DG 18:2_20:3

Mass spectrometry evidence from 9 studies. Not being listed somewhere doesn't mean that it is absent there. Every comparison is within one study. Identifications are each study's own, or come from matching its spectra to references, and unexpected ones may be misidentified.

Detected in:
• liver (Mus musculus) [2 studies]
• subcutaneous adipose tissue (Homo sapiens) [1 study]
• visceral adipose tissue (Homo sapiens) [1 study]
• blood plasma (Homo sapiens) [1 study]
• A549 cells (Homo sapiens) [1 study]
• adrenal gland (Mus musculus) [1 study]
• liver tumor (Mus musculus) [1 study]
• blood plasma (Mus musculus) [1 study]
• white adipose tissue (Myotis lucifugus) [1 study]

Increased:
• LPS (5 h) vs vehicle, in liver of pregnant mice at gestational day 17: 2-fold (n=7)

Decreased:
• NRF2 Neh4,5 mutant vs luciferase construct, both with doxycycline, in human A549 lung cancer cells with doxycycline-inducible NRF2 shRNA and rescue construct: 2.7-fold (n=4)
• infarct region 24 h after ischemia/reperfusion vs sham control, in left ventricle heart tissue of mice: 2.2-fold (n=6)
• infarct region 3 days after ischemia/reperfusion vs sham control, in left ventricle heart tissue of mice: 4.1-fold (n=6)
• infarct region 7 days after ischemia/reperfusion vs sham control, in left ventricle heart tissue of mice: 3.2-fold (n=6)
• border region 24 h after ischemia/reperfusion vs sham control, in left ventricle heart tissue of mice: 2.5-fold (n=6)
• border region 3 days after ischemia/reperfusion vs sham control, in left ventricle heart tissue of mice: 3.4-fold (n=6)